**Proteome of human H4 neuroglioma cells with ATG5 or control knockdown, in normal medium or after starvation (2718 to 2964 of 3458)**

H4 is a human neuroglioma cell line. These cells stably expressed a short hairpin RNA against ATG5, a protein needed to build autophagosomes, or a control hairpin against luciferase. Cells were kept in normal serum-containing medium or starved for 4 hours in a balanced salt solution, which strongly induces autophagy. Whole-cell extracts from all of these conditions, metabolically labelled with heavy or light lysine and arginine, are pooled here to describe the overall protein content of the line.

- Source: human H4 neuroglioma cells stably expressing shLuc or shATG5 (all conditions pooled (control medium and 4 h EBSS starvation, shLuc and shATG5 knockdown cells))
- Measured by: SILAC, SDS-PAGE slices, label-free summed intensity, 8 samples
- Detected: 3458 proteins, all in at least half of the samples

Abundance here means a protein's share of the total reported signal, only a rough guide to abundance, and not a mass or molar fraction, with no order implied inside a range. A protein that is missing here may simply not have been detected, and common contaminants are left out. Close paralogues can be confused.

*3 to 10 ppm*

| symbol | protein name |
| --- | --- |
| AACS | Acetoacetyl-CoA synthetase |
| ABCC1 | Multidrug resistance-associated protein 1 |
| ACBD3 | Golgi resident protein GCP60 |
| ACSL1 | Long-chain-fatty-acid--CoA ligase 1 |
| ADA | Adenosine deaminase |
| ADNP | Activity-dependent neuroprotector homeobox protein |
| ADPGK | ADP-dependent glucokinase |
| AKT1S1 | Proline-rich AKT1 substrate 1 |
| ALG1 | Chitobiosyldiphosphodolichol beta-mannosyltransferase |
| ALG13 | UDP-N-acetylglucosamine transferase subunit ALG13 |
| ALG5 | Dolichyl-phosphate beta-glucosyltransferase |
| ANAPC7 | Anaphase-promoting complex subunit 7 |
| ANKHD1 | Ankyrin repeat and KH domain-containing protein 1 |
| ARFGAP2 | ADP-ribosylation factor GTPase-activating protein 2 |
| ARFGAP3 | ADP-ribosylation factor GTPase-activating protein 3 |
| ARMC6 | Armadillo repeat-containing protein 6 |
| ASAH1 | Acid ceramidase |
| ATG7 | Ubiquitin-like modifier-activating enzyme ATG7 |
| ATP2C1 | Calcium-transporting ATPase type 2C member 1 |
| ATP6AP1 | V-type proton ATPase subunit S1 |
| BAG1 | BAG family molecular chaperone regulator 1 |
| BRD4 | Bromodomain-containing protein 4 |
| BYSL | Bystin |
| CAMK2D | Calcium/calmodulin-dependent protein kinase type II subunit delta |
| CASP3 | Caspase-3 |
| CASP7 | Caspase-7 |
| CBX1 | Chromobox protein homolog 1 |
| CCDC12 | Coiled-coil domain-containing protein 12 |
| CCDC22 | Coiled-coil domain-containing protein 22 |
| CCDC6 | Coiled-coil domain-containing protein 6 |
| CD151 | CD151 antigen |
| CD2AP | CD2-associated protein |
| CD2BP2 | CD2 antigen cytoplasmic tail-binding protein 2 |
| CDC27 | Cell division cycle protein 27 homolog |
| CDC73 | Parafibromin |
| CDK5RAP3 | CDK5 regulatory subunit-associated protein 3 |
| CIAO1 | Probable cytosolic iron-sulfur protein assembly protein CIAO1 |
| CIP2A | Protein CIP2A |
| CISD3 | CDGSH iron-sulfur domain-containing protein 3, mitochondrial |
| CLASP1 | CLIP-associating protein 1 |
| CMC2 | COX assembly mitochondrial protein 2 homolog |
| CMTR1 | Cap-specific mRNA (nucleoside-2'-O-)-methyltransferase 1 |
| CNOT11 | CCR4-NOT transcription complex subunit 11 |
| COA4 | Cytochrome c oxidase assembly factor 4 homolog, mitochondrial |
| COMMD10 | COMM domain-containing protein 10 |
| COMMD3 | COMM domain-containing protein 3 |
| COX15 | Heme A synthase COX15 |
| COX6A1/GATC | Cytochrome c oxidase subunit 6A1, mitochondrial |
| CPOX | Oxygen-dependent coproporphyrinogen-III oxidase, mitochondrial |
| CPSF1 | Cleavage and polyadenylation specificity factor subunit 1 |
| CWF19L1 | CWF19-like protein 1 |
| CXCR4 | C-X-C chemokine receptor type 4 |
| CZIB | CXXC motif containing zinc binding protein |
| DCP1A | mRNA-decapping enzyme 1A |
| DCTD | Deoxycytidylate deaminase |
| DDX31 | ATP-dependent DNA helicase DDX31 |
| DDX55 | ATP-dependent RNA helicase DDX55 |
| DEGS1 | Sphingolipid delta(4)-desaturase DES1 |
| DENND4C | DENN domain-containing protein 4C |
| DHX38 | Pre-mRNA-splicing factor ATP-dependent RNA helicase PRP16 |
| DIAPH3 | Protein diaphanous homolog 3 |
| DLG1 | Disks large homolog 1 |
| DPCD | Protein DPCD |
| DPP9 | Dipeptidyl peptidase 9 |
| ECHDC3 | Enoyl-CoA hydratase domain-containing protein 3, mitochondrial |
| EIF1AD | Probable RNA-binding protein EIF1AD |
| EMC6 | ER membrane protein complex subunit 6 |
| ENOSF1 | Mitochondrial enolase superfamily member 1 |
| EXOC1 | Exocyst complex component 1 |
| EXOC3 | Exocyst complex component 3 |
| F11R | Junctional adhesion molecule A |
| FAM210A | Protein FAM210A |
| FASTKD2 | FAST kinase domain-containing protein 2, mitochondrial |
| FECH | Ferrochelatase, mitochondrial |
| FIP1L1 | Pre-mRNA 3'-end-processing factor FIP1 |
| FOXK1 | Forkhead box protein K1 |
| FXN | Frataxin, mitochondrial |
| GEMIN6 | Gem-associated protein 6 |
| GET4 | Golgi to ER traffic protein 4 homolog |
| GFM2 | Ribosome-releasing factor 2, mitochondrial |
| GNB4 | Guanine nucleotide-binding protein subunit beta-4 |
| GNL2 | Nucleolar GTP-binding protein 2 |
| GNS | N-acetylglucosamine-6-sulfatase |
| GOLGA3 | Golgin subfamily A member 3 |
| GOLGA4 | Golgin subfamily A member 4 |
| GOLIM4 | Golgi integral membrane protein 4 |
| GOSR2 | Golgi SNAP receptor complex member 2 |
| GSK3A | Glycogen synthase kinase-3 alpha |
| HARS2 | Histidine--tRNA ligase, mitochondrial |
| HDDC3 | Guanosine-3',5'-bis(diphosphate) 3'-pyrophosphohydrolase MESH1 |
| HIGD2A | HIG1 domain family member 2A, mitochondrial |
| IGF2BP2 | Insulin-like growth factor 2 mRNA-binding protein 2 |
| INTS3 | Integrator complex subunit 3 |
| IRS2 | Insulin receptor substrate 2 |
| ITPRIP | Inositol 1,4,5-trisphosphate receptor-interacting protein |
| IWS1 | Protein IWS1 homolog |
| KCNH4 | Voltage-gated delayed rectifier potassium channel KCNH4 |
| KIF21A | Kinesin-like protein KIF21A |
| LEMD2 | LEM domain-containing protein 2 |
| LEMD3 | Inner nuclear membrane protein Man1 |
| LMF2 | Lipase maturation factor 2 |
| LSM14A | Protein LSM14 homolog A |
| LUC7L | Putative RNA-binding protein Luc7-like 1 |
| LYAR | Cell growth-regulating nucleolar protein |
| LYPD3 | Ly6/PLAUR domain-containing protein 3 |
| MAD1L1 | Mitotic spindle assembly checkpoint protein MAD1 |
| MAN2B1 | Lysosomal alpha-mannosidase |
| MAP2K3 | Dual specificity mitogen-activated protein kinase kinase 3 |
| MED15 | Mediator of RNA polymerase II transcription subunit 15 |
| MEPCE | 7SK snRNA methylphosphate capping enzyme |
| METTL5 | rRNA N(6)-adenosine-methyltransferase METTL5 |
| MID1 | E3 ubiquitin-protein ligase Midline-1 |
| MINPP1 | Multiple inositol polyphosphate phosphatase 1 |
| MMAB | Corrinoid adenosyltransferase MMAB |
| MPI | Mannose-6-phosphate isomerase |
| MRPL2 | Large ribosomal subunit protein uL2m |
| MRPL30 | Large ribosomal subunit protein uL30m |
| MRPL41 | Large ribosomal subunit protein mL41 |
| MRPS11 | Small ribosomal subunit protein uS11m |
| MRPS12 | Small ribosomal subunit protein uS12m |
| MRPS24 | Small ribosomal subunit protein uS3m |
| MRPS26 | Small ribosomal subunit protein mS26 |
| MRPS33 | Small ribosomal subunit protein mS33 |
| MSI2 | RNA-binding protein Musashi homolog 2 |
| MTHFS | 5-formyltetrahydrofolate cyclo-ligase |
| NAA20 | N-alpha-acetyltransferase 20 |
| NAA30 | N-alpha-acetyltransferase 30 |
| NELFE | Negative elongation factor E |
| NFYB | Nuclear transcription factor Y subunit beta |
| NFYC | Nuclear transcription factor Y subunit gamma |
| NIBAN1 | Protein Niban 1 |
| NIP7 | 60S ribosome subunit biogenesis protein NIP7 homolog |
| NME3 | Nucleoside diphosphate kinase 3 |
| NMI | N-myc-interactor |
| NOL3 | Nucleolar protein 3 |
| NOL9 | Polynucleotide 5'-hydroxyl-kinase NOL9 |
| NOSIP | Nitric oxide synthase-interacting protein |
| NPC1 | NPC intracellular cholesterol transporter 1 |
| NR3C1 | Glucocorticoid receptor |
| NT5C3A | Cytosolic 5'-nucleotidase 3A |
| NUBP2 | Cytosolic Fe-S cluster assembly factor NUBP2 |
| NUDT2 | Bis(5'-nucleosyl)-tetraphosphatase [asymmetrical] |
| NUDT3 | Diphosphoinositol polyphosphate phosphohydrolase 1 |
| OSBPL10 | Oxysterol-binding protein-related protein 10 |
| P4HA1 | Prolyl 4-hydroxylase subunit alpha-1 |
| PCLAF | PCNA-associated factor |
| PEX3 | Peroxisomal biogenesis factor 3 |
| PI4K2A | Phosphatidylinositol 4-kinase type 2-alpha |
| PIGT | GPI-anchor transamidase component PIGT |
| PIP5K1A/PIP5K1B | Phosphatidylinositol 4-phosphate 5-kinase type-1 alpha |
| POLA1 | DNA polymerase alpha catalytic subunit |
| POLA2 | DNA polymerase alpha subunit B |
| POLR2A | DNA-directed RNA polymerase II subunit RPB1 |
| POLR2J3/POLR2J2/POLR2J | DNA-directed RNA polymerase II subunit RPB11-b2 |
| POLR2L | DNA-directed RNA polymerases I, II, and III subunit RPABC5 |
| POLRMT | DNA-directed RNA polymerase, mitochondrial |
| POM121/POM121C | Nuclear envelope pore membrane protein POM 121 |
| POP4 | Ribonuclease P protein subunit p29 |
| PPFIA1 | Liprin-alpha-1 |
| PPIE | Peptidyl-prolyl cis-trans isomerase E |
| PPIL4 | Peptidyl-prolyl cis-trans isomerase-like 4 |
| PPM1B | Protein phosphatase 1B |
| PPP4R2 | Serine/threonine-protein phosphatase 4 regulatory subunit 2 |
| PPP4R3A | Serine/threonine-protein phosphatase 4 regulatory subunit 3A |
| PPP6R1 | Serine/threonine-protein phosphatase 6 regulatory subunit 1 |
| PRCC | Proline-rich protein PRCC |
| PRKD3/PRKD1 | Serine/threonine-protein kinase D3 |
| PSEN1/PSEN2 | Presenilin-1 |
| PSMB8 | Proteasome subunit beta type-8 |
| PTPMT1 | Phosphatidylglycerophosphatase and protein-tyrosine phosphatase 1 |
| PTS | 6-pyruvoyl tetrahydrobiopterin synthase |
| QPCTL | Glutaminyl-peptide cyclotransferase-like protein |
| RAB32 | Ras-related protein Rab-32 |
| RAB34 | Ras-related protein Rab-34 |
| RABGAP1 | Rab GTPase-activating protein 1 |
| RABL3 | Rab-like protein 3 |
| RAD21 | Double-strand-break repair protein rad21 homolog |
| RANBP6 | Ran-binding protein 6 |
| RBM27 | RNA-binding protein 27 |
| RBM47 | RNA-binding protein 47 |
| RFC1 | Replication factor C subunit 1 |
| RHOF | Rho-related GTP-binding protein RhoF |
| RIC8A | Chaperone Ric-8A |
| RMDN1 | Regulator of microtubule dynamics protein 1 |
| RMDN3 | Regulator of microtubule dynamics protein 3 |
| RMND1 | Required for meiotic nuclear division protein 1 homolog |
| RNF20 | E3 ubiquitin-protein ligase BRE1A |
| RNPS1 | RNA-binding protein with serine-rich domain 1 |
| RPF2 | Ribosome production factor 2 homolog |
| RPP14 | Ribonuclease P protein subunit p14 |
| RPP25 | Ribonuclease P protein subunit p25 |
| RPP40 | Ribonuclease P protein subunit p40 |
| RPRD1A | Regulation of nuclear pre-mRNA domain-containing protein 1A |
| RRAGA/RRAGB | Ras-related GTP-binding protein A |
| RRS1 | Ribosome biogenesis regulatory protein homolog |
| RTF1 | RNA polymerase-associated protein RTF1 homolog |
| SCRIB | Protein scribble homolog |
| SDAD1 | Protein SDA1 homolog |
| SDHD | Succinate dehydrogenase [ubiquinone] cytochrome b small subunit, mitochondrial |
| SGPP1 | Sphingosine-1-phosphate phosphatase 1 |
| SIN3A | Paired amphipathic helix protein Sin3a |
| SLC26A2 | Sulfate transporter |
| SLC6A6 | Sodium- and chloride-dependent taurine transporter |
| SMAP1 | Stromal membrane-associated protein 1 |
| SMARCC1 | SWI/SNF complex subunit SMARCC1 |
| SMDT1 | Essential MCU regulator, mitochondrial |
| SMYD5 | Protein-lysine N-trimethyltransferase SMYD5 |
| SNCA | Alpha-synuclein |
| SNF8 | Vacuolar-sorting protein SNF8 |
| SON | Protein SON |
| SPRYD7 | SPRY domain-containing protein 7 |
| STX8 | Syntaxin-8 |
| SUPT6H | Transcription elongation factor SPT6 |
| SUPV3L1 | ATP-dependent RNA helicase SUPV3L1, mitochondrial |
| TAB1 | TGF-beta-activated kinase 1 and MAP3K7-binding protein 1 |
| TAP2 | Antigen peptide transporter 2 |
| TATDN1 | Deoxyribonuclease TATDN1 |
| TBC1D5 | TBC1 domain family member 5 |
| TERF2IP | Telomeric repeat-binding factor 2-interacting protein 1 |
| TJP1 | Tight junction protein 1 |
| TMEM161A | Transmembrane protein 161A |
| TMEM209 | Transmembrane protein 209 |
| TRABD | TraB domain-containing protein |
| TRAPPC6B | Trafficking protein particle complex subunit 6B |
| TRIM29 | Tripartite motif-containing protein 29 |
| TRMT6 | tRNA (adenine(58)-N(1))-methyltransferase non-catalytic subunit TRM6 |
| TTC38 | Tetratricopeptide repeat protein 38 |
| TTI1 | TELO2-interacting protein 1 homolog |
| TUBGCP2 | Gamma-tubulin complex component 2 |
| TXLNG | Gamma-taxilin |
| TXNRD2 | Thioredoxin reductase 2, mitochondrial |
| UBE2E1/UBE2E2/UBE2E3 | Ubiquitin-conjugating enzyme E2 E1 |
| UBE2G1 | Ubiquitin-conjugating enzyme E2 G1 |
| UBTF | Nucleolar transcription factor 1 |
| UFM1 | Ubiquitin-fold modifier 1 |
| UFSP2 | Ufm1-specific protease 2 |
| UPF3B | Regulator of nonsense transcripts 3B |
| UPP1 | Uridine phosphorylase 1 |
| UXT | Protein UXT |
| VAC14 | Protein VAC14 homolog |
| VPS51 | Vacuolar protein sorting-associated protein 51 homolog |
| VWA8 | von Willebrand factor A domain-containing protein 8 |
| WASH3P/WASH2P/WASH6P | Putative WAS protein family homolog 3 |
| WDR11 | WD repeat-containing protein 11 |
| YAP1 | Transcriptional coactivator YAP1 |
| YRDC | Threonylcarbamoyl-AMP synthase |
| ZC3H11A | Zinc finger CCCH domain-containing protein 11A |